Homo sapiens STN1, CST complex subunit STN1

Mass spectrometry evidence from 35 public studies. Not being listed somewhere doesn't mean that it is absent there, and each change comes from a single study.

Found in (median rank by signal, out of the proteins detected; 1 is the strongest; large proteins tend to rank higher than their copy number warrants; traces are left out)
- breast; no. 1200 of 7300 (1 study)
- LM2 cells; no. 3100 of 7100 (1 study)
- MEG-01 cells; no. 3800 of 7400 (1 study)
- LS180 cells; no. 4800 of 11000 (1 study)
- skin organoid epidermis; no. 4000 of 7100 (1 study)
- PANC-1 cells; no. 4500 of 8200 (2 studies, 3500 to 5500)
- Huh7 cells; no. 5400 of 11000 (1 study)
- sperm; no. 4300 of 6800 (2 studies, 3400 to 5300)
- 1321N1 cells; no. 5600 of 11000 (1 study)
- iPSC-derived microglia; no. 4300 of 6500 (1 study)
- KM12 cells; no. 4500 of 6700 (1 study)
- U2OS cells; no. 5400 of 9300 (2 studies, 3900 to 6900)
- MDA-MB-231 cells; no. 5700 of 9500 (2 studies, 5600 to 5700)
- A549 cells; no. 5100 of 7500 (1 study)
- MCF7 cells; no. 5800 of 8900 (1 study)
- Jurkat cells; no. 5700 of 8400 (2 studies, 5400 to 6100)
- lymphoma cell lines; no. 6100 of 9100 (1 study)
- HCT116 cells; no. 6000 of 8800 (2 studies, 4500 to 7500)

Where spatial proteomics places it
- cytosol (UniProt gives nucleus and chromosome); HEK293 cells

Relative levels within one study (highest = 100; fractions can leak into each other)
- LCC2 cells 100, SK-BR-3 cells 68, MCF7 cells 65, HCC70 cells 64, down to HCC1187 cells 41
- HCC1419 cells 100, MCF7 cells 80, T47D cells 77, HCC1143 cells 76, down to BT-20 cells 51
- TALL-104 cells 100, ALL-SIL cells 80, PEER cells 65, NALL-1 cells 64, down to COG-LL-402h cells 33

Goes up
- cultured human cells (FamC set); Torin plus CK2 inhibitor vs Torin alone: 1.3x (n=4)
- H9 human embryonic stem cells differentiating into induced neurons by NGN2 induction; day 1 vs day 0 of neuronal differentiation: 1.3x (n=2)
- H9 human embryonic stem cells differentiating into induced neurons by NGN2 induction; day 2 vs day 0 of neuronal differentiation: 1.6x (n=2)
- H9 human embryonic stem cells differentiating into induced neurons by NGN2 induction; day 4 vs day 0 of neuronal differentiation: 1.8x (n=2)
- H9 human embryonic stem cells differentiating into induced neurons by NGN2 induction; day 6 vs day 0 of neuronal differentiation: 1.7x (n=2); this study has 3 more such comparisons
- human induced pluripotent stem cells differentiated into keratinocytes in culture; day 17 of differentiation vs day 0: 2.1x (n=5)
- human RWPE-1 benign prostate epithelial cells; KSFM vs MEM culture medium in RWPE-1 cells: 1.8x (n=3)
- in vitro differentiated human SGBS adipocytes; rosiglitazone vs DMSO (4 days): 1.8x (n=4)
- in vitro differentiated human SGBS adipocytes; rosiglitazone vs DMSO (8 days): 1.9x (n=3)
- human SW1222 colorectal cancer cells; hypoxia vs normoxia, both at pH 6.4: 2.3x (n=3)
- human SW1222 colorectal cancer cells; acidic pH 6.4 vs pH 7.4, both in hypoxia: 1.9x (n=3)
- chromatin fraction of human U2OS cells; H2O2 (20 min) vs untreated: 2.1x (n=4)

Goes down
- human A375 melanoma cells; CR-1-31-B (10 nM, 36 h) vs DMSO: 1.6x (n=4)
- BRAF-inhibitor-resistant human A375R melanoma cells selected with PLX4032 vs human A375 melanoma cells; BRAF-inhibitor-resistant A375R vs parental A375, both DMSO-treated: quantified only in A375 DMSO (n=4)
- surgically resected breast tissue from patients with triple-negative breast cancer; triple-negative breast tumor vs matched adjacent non-tumor tissue: 6x (n=9)
- human HCT116 colorectal cancer cells; BRG1 knockout after 8 months vs early time point: 1.7x (n=2)
- human induced pluripotent stem cells 201B7 vs human dermal fibroblasts HDF1388 in culture; iPSC 201B7 vs parental dermal fibroblasts: 1.9x (n=3)
- human induced pluripotent stem cells differentiated into keratinocytes in culture; passage 0 vs day 17 of differentiation: 1.9x (n=5)

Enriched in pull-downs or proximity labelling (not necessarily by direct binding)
- lysates of interferon-treated, differentiated HBV-replicating HepG2H1.3 cells, pulled down with streptavidin beads; single-stranded DNA oligomer 034 pull-down vs beads only: quantified only in ssDNA 034 (n=4)
- lysates of interferon-treated, differentiated HBV-replicating HepG2H1.3 cells, pulled down with streptavidin beads; single-stranded DNA oligomer 035 pull-down vs beads only: quantified only in ssDNA 035 (n=4)

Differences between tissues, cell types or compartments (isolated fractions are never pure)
- Homo sapiens CD4+ T cells; nucleus vs cytosol, resting cells: 1.6x higher (n=3)